XP_020921929.1 (myosin-8 isoform X1), Sus scrofa

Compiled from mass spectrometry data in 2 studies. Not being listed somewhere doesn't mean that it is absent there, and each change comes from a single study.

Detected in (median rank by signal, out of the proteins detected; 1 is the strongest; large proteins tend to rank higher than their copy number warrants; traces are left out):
- heart — no. 35 of 1700 (1 study)
- biceps femoris muscle — no. 40 of 910 (1 study)
- triceps brachii muscle — no. 48 of 950 (1 study)